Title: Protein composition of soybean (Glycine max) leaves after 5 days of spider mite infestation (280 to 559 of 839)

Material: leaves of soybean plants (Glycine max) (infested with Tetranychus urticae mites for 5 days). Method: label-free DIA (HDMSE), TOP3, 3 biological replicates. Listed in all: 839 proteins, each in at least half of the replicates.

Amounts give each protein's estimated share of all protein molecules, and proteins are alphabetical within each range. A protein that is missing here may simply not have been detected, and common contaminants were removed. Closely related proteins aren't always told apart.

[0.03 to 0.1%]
gene	description
accC-2	Biotin carboxylase
ADF1	Actin depolymerizing factor 1
AKR1	Probable aldo-keto reductase 1
ALDH11A1	Aldedh domain-containing protein
ALDH11A2	Aldedh domain-containing protein
ALDH11A3	Aldedh domain-containing protein
ALDH2B4	Aldedh domain-containing protein
AOC4	Allene-oxide cyclase
AOC6	Allene-oxide cyclase
CAT3	Catalase-3
CHLI	Magnesium-chelatase subunit ChlI, chloroplastic
EF1Bgamma2	EF1Bgamma class glutathione S-transferase
FBP	Fructose-1,6-bisphosphatase, chloroplastic
FLBR	Leghemoglobin reductase
fusA1	Elongation factor G-1, chloroplastic
fusA2	Elongation factor G-2, chloroplastic
GF14B	14-3-3-like protein B
GLYMA_01G047000	60S ribosomal protein L34
GLYMA_01G062400	Amine oxidase
GLYMA_01G231900	Rieske domain-containing protein
GLYMA_02G222400	Fructose-bisphosphate aldolase
GLYMA_02G302500	HATPase_c domain-containing protein
GLYMA_03G028000	arginase
GLYMA_03G176400	ATP phosphoribosyltransferase
GLYMA_03G190400	Glutaredoxin-dependent peroxiredoxin
GLYMA_03G219500	Peptidase_S9 domain-containing protein
GLYMA_04G045000	Adenine phosphoribosyltransferase
GLYMA_04G099900	14_3_3 domain-containing protein
GLYMA_05G033500	Aldedh domain-containing protein
GLYMA_05G152000	Adenosylhomocysteinase
GLYMA_05G213800	V-type proton ATPase subunit E
GLYMA_05G214000	6-phosphogluconate dehydrogenase, decarboxylating
GLYMA_05G240700	Aspartate-semialdehyde dehydrogenase
GLYMA_06G094400	14_3_3 domain-containing protein
GLYMA_06G215100	Thioredoxin domain-containing protein
GLYMA_06G231500	Malate dehydrogenase
GLYMA_07G019900	glyoxylate reductase (NADP(+))
GLYMA_07G059800	Glyoxylate/succinic semialdehyde reductase 1
GLYMA_07G115500	Patatin
GLYMA_07G115900	Nucleoside diphosphate kinase
GLYMA_07G180100	acetyl-CoA C-acyltransferase
GLYMA_07G206800	Cysteine synthase
GLYMA_07G211100	Abhydrolase_3 domain-containing protein
GLYMA_07G273700	Uncharacterized protein
GLYMA_08G025900	ER-binding immunoglobulin protein BIP2
GLYMA_08G061200	NAD(P)H dehydrogenase (quinone)
GLYMA_08G108900	Serine hydroxymethyltransferase
GLYMA_08G189600	Lipoxygenase
GLYMA_09G022400	Peroxidase
GLYMA_09G227800	Uncharacterized protein
GLYMA_10G063800	Peptidylprolyl isomerase
GLYMA_10G108900	Lectin_legB domain-containing protein
GLYMA_11G098700	Peptidyl-prolyl cis-trans isomerase
GLYMA_11G150300	Dirigent protein
GLYMA_11G224600	Cucumisin
GLYMA_12G061600	RuBisCO_large domain-containing protein
GLYMA_12G109800	O-methyltransferase domain-containing protein
GLYMA_12G223400	Thioredoxin domain-containing protein
GLYMA_13G073200	EF1_GNE domain-containing protein
GLYMA_13G106200	RNA helicase
GLYMA_13G113200	Thioredoxin-dependent peroxiredoxin
GLYMA_13G144800	Adenosine kinase
GLYMA_13G169500	Peptidylprolyl isomerase
GLYMA_14G003200	Coproporphyrinogen oxidase
GLYMA_14G009300	Glucose-1-phosphate adenylyltransferase
GLYMA_14G038200	Cysteine proteinase inhibitor
GLYMA_14G038300	Cysteine proteinase inhibitor
GLYMA_14G038500	Cysteine proteinase inhibitor
GLYMA_14G064500	Cucumisin
GLYMA_14G070500	Thioredoxin domain-containing protein
GLYMA_14G085600	Cysteine proteinase
GLYMA_14G189400	Fructose-bisphosphate aldolase
GLYMA_14G219300	Tubulin beta chain
GLYMA_15G012500	Phosphoribulokinase/uridine kinase domain-containing protein
GLYMA_15G061300	Inorganic diphosphatase
GLYMA_15G089000	GDSL esterase/lipase
GLYMA_15G121300	Phosphoglycolate phosphatase
GLYMA_15G271200	Small ribosomal subunit protein cS22
GLYMA_16G043400	Apyrase
GLYMA_16G073600	PKS_ER domain-containing protein
GLYMA_17G125700	Chloroplast RNA binding protein
GLYMA_17G208200	DUF642 domain-containing protein
GLYMA_18G033500	Cucumisin
GLYMA_18G041100	Glutamine synthetase
GLYMA_18G057900	NAD-dependent epimerase/dehydratase domain-containing protein
GLYMA_18G251300	Uncharacterized protein
GLYMA_19G007800	PDZ domain-containing protein
GLYMA_19G114500	5-methyltetrahydropteroyltriglutamate--homocysteine S-methyltransferase
GLYMA_19G190900	Phosphopyruvate hydratase
GLYMA_19G211800	Ribosomal_L18e/L15P domain-containing protein
GSA1	Glutamate-1-semialdehyde 2,1-aminomutase, chloroplastic
GSTL5	In2-1 protein
GSTU3	Glutathione S-transferase GST 5
GSTU30	glutathione transferase
GSTU37	Tau class glutathione S-transferase
HSP90-1	HSP90-1
IDH1	Isocitrate dehydrogenase [NADP]
IFR2	Isoflavone reductase homolog 2
KASI	Beta-ketoacyl-[acyl-carrier-protein] synthase I
LOC100305503	Uncharacterized protein
LOC100305596	Thioredoxin domain-containing protein
LOC100305601	NAD(P)H dehydrogenase (quinone)
LOC100305775	Glutathione peroxidase
LOC100306181	Uncharacterized protein
LOC100306295	Glutathione peroxidase
LOC100306383	Uncharacterized protein
LOC100306559	PHB domain-containing protein
LOC100306662	Uncharacterized protein
LOC100499624	Citrate synthase
LOC100499700	Remorin
LOC100499708	Plastocyanin
LOC100499879	Thioredoxin domain-containing protein
LOC100499895	Developmentally-regulated plasma membrane polypeptide
LOC100500022	Ribosomal_L6e_N domain-containing protein
LOC100500060	Glutaredoxin domain-containing protein
LOC100500325	Bet_v_1 domain-containing protein
LOC100527009	ATP synthase subunit b', chloroplastic
LOC100527375	CBS domain-containing protein
LOC100527604	Outer envelope membrane protein 7
LOC100527744	ADP-ribosylation factor
LOC100527770	Stress-response A/B barrel domain-containing protein
LOC100775837	Peroxidase
LOC100776864	NAD(P)-bd_dom domain-containing protein
LOC100777103	Pribosyltran domain-containing protein
LOC100777306	Pyruvate dehydrogenase E1 component subunit beta
LOC100777482	60S acidic ribosomal protein P0
LOC100777979	Photosystem II repair protein PSB27-H1, chloroplastic
LOC100778237	Xyloglucan endotransglucosylase/hydrolase
LOC100778682	TPM_phosphatase domain-containing protein
LOC100778773	M16C_associated domain-containing protein
LOC100779056	NAD(P)-bd_dom domain-containing protein
LOC100779355	Phosphoserine aminotransferase
LOC100779843	Serine hydroxymethyltransferase
LOC100780166	Phosphoglucomutase (alpha-D-glucose-1,6-bisphosphate-dependent)
LOC100780377	Peptidase_M3 domain-containing protein
LOC100780407	FAS1 domain-containing protein
LOC100780764	Epimerase domain-containing protein
LOC100781928	Glyoxylate/succinic semialdehyde reductase 2, chloroplastic
LOC100781948	LRRNT_2 domain-containing protein
LOC100782567	Malate dehydrogenase
LOC100783173	Malate dehydrogenase
LOC100783464	Aldo_ket_red domain-containing protein
LOC100783652	Methenyltetrahydrofolate cyclohydrolase
LOC100783766	Glutathione reductase
LOC100784258	L-ascorbate peroxidase
LOC100784434	Phospholipase D
LOC100784482	Rhodanese domain-containing protein
LOC100784487	Tubulin alpha chain
LOC100784561	Peptidase A1 domain-containing protein
LOC100784731	Diaminopimelate epimerase
LOC100784882	UDP-arabinopyranose mutase
LOC100785017	HATPase_c domain-containing protein
LOC100785490	Superoxide dismutase
LOC100785606	Enoyl-[acyl-carrier-protein] reductase [NADH], chloroplastic
LOC100785637	NADPH-protochlorophyllide oxidoreductase
LOC100786828	Ribos_L4_asso_C domain-containing protein
LOC100786939	Adenosylhomocysteinase
LOC100787058	Tubulin alpha chain
LOC100787994	S-adenosylmethionine synthase
LOC100789485	Uncharacterized protein
LOC100789641	PsbP domain-containing protein
LOC100789879	Acetohydroxy-acid reductoisomerase
LOC100790249	DLH domain-containing protein
LOC100790280	RRM domain-containing protein
LOC100790623	Aldo_ket_red domain-containing protein
LOC100790762	PKS_ER domain-containing protein
LOC100790839	(3R)-hydroxymyristoyl-[acyl-carrier-protein] dehydratase
LOC100790990	ATP synthase subunit O, mitochondrial
LOC100791865	Dipeptidylpeptidase IV N-terminal domain-containing protein
LOC100792750	Glycerophosphodiester phosphodiesterase
LOC100793015	CAAD domain-containing protein
LOC100794066	UTP--glucose-1-phosphate uridylyltransferase
LOC100794318	Carboxypeptidase
LOC100794623	CRAL-TRIO domain-containing protein
LOC100794772	Epimerase domain-containing protein
LOC100794780	CCT-beta
LOC100794803	Aconitate hydratase
LOC100794944	Chlorophyll a-b binding protein, chloroplastic
LOC100795748	Proteasome subunit alpha type
LOC100796103	6-phosphogluconate dehydrogenase, decarboxylating
LOC100796117	Malic enzyme
LOC100796147	Proteasome subunit alpha type
LOC100796815	Carboxypeptidase
LOC100796877	FAD-binding FR-type domain-containing protein
LOC100798113	phosphoglycolate phosphatase
LOC100798150	Alpha-mannosidase
LOC100798307	Uncharacterized protein
LOC100798311	Ribosomal_L2_C domain-containing protein
LOC100798459	Triosephosphate isomerase, chloroplastic
LOC100798621	ATP-dependent Clp protease proteolytic subunit
LOC100798971	Monocopper oxidase-like protein SKU5
LOC100799245	ACT domain-containing protein ACR
LOC100799358	Triosephosphate isomerase, chloroplastic
LOC100799487	Beta-fructofuranosidase
LOC100799504	PEROXIDASE_4 domain-containing protein
LOC100799564	FeThRed_A domain-containing protein
LOC100799721	Epimerase domain-containing protein
LOC100799817	Uncharacterized protein
LOC100799921	Ketol-acid reductoisomerase
LOC100800029	PAP_fibrillin domain-containing protein
LOC100800733	Abhydrolase_3 domain-containing protein
LOC100800753	Uroporphyrinogen decarboxylase
LOC100800844	Malic enzyme
LOC100802238	L-ascorbate peroxidase
LOC100802459	Lipoxygenase
LOC100802730	Phosphoglucomutase (alpha-D-glucose-1,6-bisphosphate-dependent)
LOC100802971	Thioredoxin domain-containing protein
LOC100803327	Ribosom_S30AE_C domain-containing protein
LOC100803649	Aldo_ket_red domain-containing protein
LOC100803824	AAA domain-containing protein
LOC100804547	Thaumatin-like protein
LOC100804943	Short-chain dehydrogenase/reductase
LOC100805754	Gamma-interferon-inducible lysosomal thiol reductase
LOC100805878	DUF1995 domain-containing protein
LOC100805957	60S ribosomal protein L13
LOC100806458	Non-reducing end alpha-L-arabinofuranosidase
LOC100806500	Aldo_ket_red domain-containing protein
LOC100806845	Rhodanese domain-containing protein
LOC100807194	acetyl-CoA C-acyltransferase
LOC100807408	AAA domain-containing protein
LOC100807417	AB hydrolase-1 domain-containing protein
LOC100807451	D-fructose-1,6-bisphosphate 1-phosphohydrolase
LOC100807796	Aminotran_1_2 domain-containing protein
LOC100808248	SASA domain-containing protein
LOC100810291	Proteasome subunit beta
LOC100810451	Glucose-1-phosphate adenylyltransferase
LOC100810796	Rhodanese domain-containing protein
LOC100810816	PKS_ER domain-containing protein
LOC100811084	Phosphopyruvate hydratase
LOC100811317	5-methyltetrahydropteroyltriglutamate--homocysteine S-methyltransferase
LOC100811399	Glycerophosphodiester phosphodiesterase
LOC100811552	mitochondrial processing peptidase
LOC100811654	60S ribosomal protein L12
LOC100811753	Nucleoside diphosphate kinase
LOC100811840	ATP synthase 24 kDa subunit, mitochondrial
LOC100812168	CP12 domain-containing protein
LOC100812294	Glutamine cyclotransferase
LOC100812478	Peroxidase
LOC100812597	Peptidylprolyl isomerase
LOC100812707	Uncharacterized protein
LOC100813027	TPM_phosphatase domain-containing protein
LOC100813250	Peroxidase
LOC100814078	Malate dehydrogenase
LOC100814141	Cell division cycle protein 48 homolog
LOC100814972	ATP:AMP phosphotransferase
LOC100815284	Guanosine nucleotide diphosphate dissociation inhibitor
LOC100815477	Lipoxygenase
LOC100815571	Ribosomal_L16 domain-containing protein
LOC100815850	Ribosomal_S7 domain-containing protein
LOC100816266	CBBY-like protein
LOC100816602	S-adenosylmethionine synthase
LOC100816855	EF1_GNE domain-containing protein
LOC100817028	ATP synthase subunit b', chloroplastic
LOC100817348	Chlorophyll a-b binding protein, chloroplastic
LOC100817424	Starch synthase, chloroplastic/amyloplastic
LOC100817823	Aldo_ket_red domain-containing protein
LOC100818028	Transketolase
LOC100819124	Ribosomal protein
LOC100819824	Triosephosphate isomerase, chloroplastic
LOC100820574	phosphoenolpyruvate carboxylase
LOC102664645	Ubiquitin-like domain-containing protein
MIPS4	Inositol-3-phosphate synthase
OAS-TL1	Cysteine synthase
P19976	Ferritin-1, chloroplastic
P50346	Large ribosomal subunit protein uL10
PAP25	Purple acid phosphatase
PAP3	Purple acid phosphatase
PIP1-10	Uncharacterized protein
Q39839	Nucleoside diphosphate kinase 1
RBCS2	Ribulose bisphosphate carboxylase small subunit, chloroplastic 2
rpl2-A	Large ribosomal subunit protein uL2cz
SAC1	Actin-1
SOD1	Superoxide dismutase [Cu-Zn]
TCTP	Translationally-controlled tumor protein homolog
WBb98N11.9	WBb98N11.9 protein

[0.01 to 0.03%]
symbol	name
GLYMA_03G150600	Elongation factor Tu
GLYMA_04G228400	Ribosom_S30AE_C domain-containing protein
GLYMA_20G104000	Thioredoxin domain-containing protein
LOC100500098	Uncharacterized protein
rpl14	Large ribosomal subunit protein uL14c